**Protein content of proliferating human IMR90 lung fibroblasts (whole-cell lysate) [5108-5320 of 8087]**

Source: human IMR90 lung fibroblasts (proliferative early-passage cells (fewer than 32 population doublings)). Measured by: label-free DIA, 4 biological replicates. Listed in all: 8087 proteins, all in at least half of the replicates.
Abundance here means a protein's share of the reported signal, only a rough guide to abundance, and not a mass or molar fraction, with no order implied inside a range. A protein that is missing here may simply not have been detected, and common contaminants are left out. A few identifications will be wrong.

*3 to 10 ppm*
ABHD16A Phosphatidylserine lipase ABHD16A
ACBD5 Acyl-CoA-binding domain-containing protein 5
ACSF3 Malonate--CoA ligase ACSF3, mitochondrial
ACYP1 Acylphosphatase-1
ALG9 Alpha-1,2-mannosyltransferase ALG9
ANAPC4 Anaphase-promoting complex subunit 4
AP3M2 AP-3 complex subunit mu-2
AP4B1 AP-4 complex subunit beta-1
ARHGAP22 Rho GTPase-activating protein 22
ARID2 AT-rich interactive domain-containing protein 2
ARID4A AT-rich interactive domain-containing protein 4A
ARIH2 E3 ubiquitin-protein ligase ARIH2
ATAD2 ATPase family AAA domain-containing protein 2
ATG2A Autophagy-related protein 2 homolog A
ATP9B Probable phospholipid-transporting ATPase IIB
B3GLCT Beta-1,3-glucosyltransferase
B4GAT1 Beta-1,4-glucuronyltransferase 1
BAK1 Bcl-2 homologous antagonist/killer
BET1 BET1 homolog
BPTF Nucleosome-remodeling factor subunit BPTF
BRD3 Bromodomain-containing protein 3
C1GALT1 Glycoprotein-N-acetylgalactosamine 3-beta-galactosyltransferase 1
CCDC51 Mitochondrial potassium channel
CCDC92 Coiled-coil domain-containing protein 92
CCDC97 Coiled-coil domain-containing protein 97
CCM2 Cerebral cavernous malformations 2 protein
CCNT1 Cyclin-T1
CDK19 Cyclin-dependent kinase 19
CDR2L Cerebellar degeneration-related protein 2-like
CENPM Centromere protein M
CIAO3 Cytosolic iron-sulfur assembly component 3
CISD1 CDGSH iron-sulfur domain-containing protein 1
CLSTN1 Calsyntenin-1
CPNE7 Copine-7
CPSF4 Cleavage and polyadenylation specificity factor subunit 4
CREBBP CREB-binding protein
CRELD1 Protein disulfide isomerase CRELD1
CRTC1 CREB-regulated transcription coactivator 1
CRYBG3 Very large A-kinase anchor protein
CSGALNACT2 Chondroitin sulfate N-acetylgalactosaminyltransferase 2
CTU2 Cytoplasmic tRNA 2-thiolation protein 2
DCLK2 Serine/threonine-protein kinase DCLK2
DDX55 ATP-dependent RNA helicase DDX55
DHX34 Probable ATP-dependent RNA helicase DHX34
DIPK2A Divergent protein kinase domain 2A
DNLZ DNL-type zinc finger protein
DTX3L E3 ubiquitin-protein ligase DTX3L
DYRK1A Dual specificity tyrosine-phosphorylation-regulated kinase 1A
EGLN1 Egl nine homolog 1
EML3 Echinoderm microtubule-associated protein-like 3
ENDOD1 Endonuclease domain-containing 1 protein
ERCC4 DNA repair endonuclease XPF
FAM107B Protein FAM107B
FAM136A Protein FAM136A
FAM193B Protein FAM193B
FBXO3 F-box only protein 3
FOSL2 Fos-related antigen 2
FOXD1 Forkhead box protein D1
FOXJ3 Forkhead box protein J3
GAN Gigaxonin
GHDC GH3 domain-containing protein
GID8 Glucose-induced degradation protein 8 homolog
GNA12 Guanine nucleotide-binding protein subunit alpha-12
GPAT3 Glycerol-3-phosphate acyltransferase 3
GPD1L Glycerol-3-phosphate dehydrogenase 1-like protein
GTF2H4 General transcription factor IIH subunit 4
GTF3C2 General transcription factor 3C polypeptide 2
GUF1 Translation factor GUF1, mitochondrial
HMMR Hyaluronan mediated motility receptor
HOXB5 Homeobox protein Hox-B5
HSF1 Heat shock factor protein 1
HTRA2 Serine protease HTRA2, mitochondrial
IFT22 Intraflagellar transport protein 22 homolog
IMPACT Protein IMPACT
INTS13 Integrator complex subunit 13
INTS4 Integrator complex subunit 4
IRF2 Interferon regulatory factor 2
ISY1 Pre-mRNA-splicing factor ISY1 homolog
KCNE4 Potassium voltage-gated channel subfamily E member 4
KCNMA1 Calcium-activated potassium channel subunit alpha-1
KCTD9 BTB/POZ domain-containing protein KCTD9
KIAA0513 Uncharacterized protein KIAA0513
KIAA0930 Uncharacterized protein KIAA0930
KLF16 Krueppel-like factor 16
LAMA1 Laminin subunit alpha-1
LIMK1 LIM domain kinase 1
LIX1L LIX1-like protein
LMBRD1 Lysosomal cobalamin transport escort protein LMBD1
LRRC8E Volume-regulated anion channel subunit LRRC8E
MAFF Transcription factor MafF
MAFG Transcription factor MafG
MAGED4 Melanoma-associated antigen D4
MARCHF6 E3 ubiquitin-protein ligase MARCHF6
MBD1 Methyl-CpG-binding domain protein 1
MCCC1 Methylcrotonoyl-CoA carboxylase subunit alpha, mitochondrial
MCCC2 Methylcrotonoyl-CoA carboxylase beta chain, mitochondrial
MECP2 Methyl-CpG-binding protein 2
MED14 Mediator of RNA polymerase II transcription subunit 14
METTL9 Protein-L-histidine N-pros-methyltransferase
MEX3B RNA-binding protein MEX3B
MGAT4B Alpha-1,3-mannosyl-glycoprotein 4-beta-N-acetylglucosaminyltransferase B
Mgu Uroporphyrinogen-III synthase
MICU2 Calcium uptake protein 2, mitochondrial
MKKS Alternative protein MKKS
MRAS Ras-related protein M-Ras
MRPL55 Large ribosomal subunit protein mL55
MRPS11 Small ribosomal subunit protein uS11m
MTIF2 Translation initiation factor IF-2, mitochondrial
MTMR14 Phosphatidylinositol-3,5-bisphosphate 3-phosphatase MTMR14
MTNAP1 Mitochondrial nucleoid-associated protein 1
MTRES1 Mitochondrial transcription rescue factor 1
NAF1 H/ACA ribonucleoprotein complex non-core subunit NAF1
NANP N-acylneuraminate-9-phosphatase
NAXD ATP-dependent (S)-NAD(P)H-hydrate dehydratase
NDUFA3 NADH dehydrogenase [ubiquinone] 1 alpha subcomplex subunit 3
NDUFAF3 NADH dehydrogenase [ubiquinone] 1 alpha subcomplex assembly factor 3
NDUFB1 NADH dehydrogenase [ubiquinone] 1 beta subcomplex subunit 1
NEMP1 Nuclear envelope integral membrane protein 1
NFIL3 Nuclear factor interleukin-3-regulated protein
NFKBIB NF-kappa-B inhibitor beta
NFYB Nuclear transcription factor Y subunit beta
NKIRAS1 NF-kappa-B inhibitor-interacting Ras-like protein 1
NKRF NF-kappa-B-repressing factor
NMRAL1 NmrA-like family domain-containing protein 1
NPR2 Atrial natriuretic peptide receptor 2
NT5C 5'(3')-deoxyribonucleotidase, cytosolic type
NUDT15 Nucleotide triphosphate diphosphatase NUDT15
NUMBL Numb-like protein
NVL Nuclear valosin-containing protein-like
ORC4 Origin recognition complex subunit 4
OVCA2 Esterase OVCA2
PAIP2 Polyadenylate-binding protein-interacting protein 2
PANK2 Pantothenate kinase 2, mitochondrial
PARP14 Protein mono-ADP-ribosyltransferase PARP14
PDE4DIP Myomegalin
PDZD8 PDZ domain-containing protein 8
PHKA2 Phosphorylase b kinase regulatory subunit alpha, liver isoform
PLEKHG2 Pleckstrin homology domain-containing family G member 2
POP5 Ribonuclease P/MRP protein subunit POP5
PPP2R5B Serine/threonine-protein phosphatase 2A 56 kDa regulatory subunit beta isoform
PPP4R3B Serine/threonine-protein phosphatase 4 regulatory subunit 3B
PTAR1 Protein prenyltransferase alpha subunit repeat-containing protein 1
PXDC1 PX domain-containing protein 1
RABEPK Rab9 effector protein with kelch motifs
RAD1 Cell cycle checkpoint protein RAD1
RB1CC1 RB1-inducible coiled-coil protein 1
RCC1L RCC1-like G exchanging factor-like protein
RECK Reversion-inducing cysteine-rich protein with Kazal motifs
REEP3 Receptor expression-enhancing protein 3
RHOBTB3 Rho-related BTB domain-containing protein 3
RIDA 2-iminobutanoate/2-iminopropanoate deaminase
RIMOC1 RAB7A-interacting MON1-CCZ1 complex subunit 1
RIOK1 Serine/threonine-protein kinase RIO1
RMND5A E3 ubiquitin-protein transferase RMND5A
RNF167 E3 ubiquitin-protein ligase RNF167
RPF1 Ribosome production factor 1
RPRD2 Regulation of nuclear pre-mRNA domain-containing protein 2
RRN3 RNA polymerase I-specific transcription initiation factor RRN3
RSL24D1 Probable ribosome biogenesis protein RLP24
SCAPER S phase cyclin A-associated protein in the endoplasmic reticulum
SGCB Beta-sarcoglycan
SGCD Delta-sarcoglycan
SHFL Shiftless antiviral inhibitor of ribosomal frameshifting protein
SHKBP1 SH3KBP1-binding protein 1
SIDT2 SID1 transmembrane family member 2
SLC16A2 Monocarboxylate transporter 8
SLC25A17 Peroxisomal membrane protein PMP34
SLC27A1 Long-chain fatty acid transport protein 1
SLC35B1 Solute carrier family 35 member B1
SLX9 Ribosome biogenesis protein SLX9 homolog
SMARCA2 SWI/SNF-related matrix-associated actin-dependent regulator of chromatin subfamily A member 2
SORT1 Sortilin
SOX9 Transcription factor SOX-9
SPHK1 Sphingosine kinase 1
SRD5A3 Polyprenal reductase
SRSF11 Serine/arginine-rich splicing factor 11
SSH3 Protein phosphatase Slingshot homolog 3
STBD1 Starch-binding domain-containing protein 1
STK3 Serine/threonine-protein kinase 3
STX10 Syntaxin-10
SUDS3 Sin3 histone deacetylase corepressor complex component SDS3
SULT1A1 Sulfotransferase 1A1
TAB2 TGF-beta-activated kinase 1 and MAP3K7-binding protein 2
TAF2 Transcription initiation factor TFIID subunit 2
TAF4 Transcription initiation factor TFIID subunit 4
TANK TRAF family member-associated NF-kappa-B activator
TEP1 Telomerase protein component 1
THAP4 Peroxynitrite isomerase THAP4
THOC7 THO complex subunit 7
TIMM17B Mitochondrial import inner membrane translocase subunit Tim17-B
TIMM29 Mitochondrial import inner membrane translocase subunit Tim29
TIMMDC1 Complex I assembly factor TIMMDC1, mitochondrial
TJAP1 Tight junction-associated protein 1
TMEM237 Transmembrane protein 237
TRADD Tumor necrosis factor receptor type 1-associated DEATH domain protein
TRRAP Transformation/transcription domain associated protein
TTC17 Tetratricopeptide repeat protein 17
TUT7 Terminal uridylyltransferase 7
UBIAD1 UbiA prenyltransferase domain-containing protein 1
UBL7 Ubiquitin-like protein 7
UQCC2 Ubiquinol-cytochrome c reductase complex assembly factor 2
USE1 Vesicle transport protein USE1
USP16 Ubiquitin carboxyl-terminal hydrolase 16
USP36 Ubiquitin carboxyl-terminal hydrolase 36
VPS54 Vacuolar protein sorting-associated protein 54
WASF1 Actin-binding protein WASF1
WDR41 WD repeat-containing protein 41
YRDC Threonylcarbamoyl-AMP synthase
ZC3H13 Zinc finger CCCH domain-containing protein 13
ZCCHC3 Zinc finger CCHC domain-containing protein 3
ZNF512 Zinc finger protein 512
ZWILCH Protein zwilch homolog
ZZEF1 Zinc finger ZZ-type and EF-hand domain-containing protein 1